== fh – Fumarate hydratase, mitochondrial in Xenopus tropicalis ==

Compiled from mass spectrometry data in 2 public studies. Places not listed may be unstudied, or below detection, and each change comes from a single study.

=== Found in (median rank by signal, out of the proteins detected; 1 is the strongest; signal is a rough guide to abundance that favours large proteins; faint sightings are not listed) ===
embryo — rank 170 of 1900 (1 study)
toe tip — rank 360 of 2300 (1 study)
back skin — rank 470 of 2100 (1 study)
toe tip with claw — rank 690 of 2100 (1 study)

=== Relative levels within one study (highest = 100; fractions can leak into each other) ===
toe tip 100, back skin 80, toe tip with claw 47